**Arabidopsis thaliana BSL3, Serine/threonine-protein phosphatase BSL3**

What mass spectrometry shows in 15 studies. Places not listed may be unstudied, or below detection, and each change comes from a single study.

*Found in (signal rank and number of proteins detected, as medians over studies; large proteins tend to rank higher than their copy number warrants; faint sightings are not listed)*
* cultured cells  #1800 of 5100 (2 studies, 1500 to 2000)
* cell suspension culture  #2500 of 4800 (1 study)
* seedling  #2900 of 5800 (5 studies, 2300 to 4000)
* seed  #3500 of 7800 (1 study)
* leaf  #2600 of 4300 (1 study)
* root  #3900 of 7600 (3 studies, 2400 to 4400)
* whole plant  #4400 of 8500 (2 studies, 2200 to 6500)

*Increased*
* Arabidopsis thaliana Col-0 plants | nitrogen starvation vs control with nitrogen | 1.5× (n=4)
* Arabidopsis thaliana plants | nitrogen starvation vs control with nitrogen, in atg8 nine-gene mutant | 2.4× (n=4)

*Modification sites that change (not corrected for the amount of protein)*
* S968 phosphorylation (Q9SHS7): Arabidopsis thaliana suspension cell cultures | phosphate vs phosphate-starved | 2.3× lower (n=4)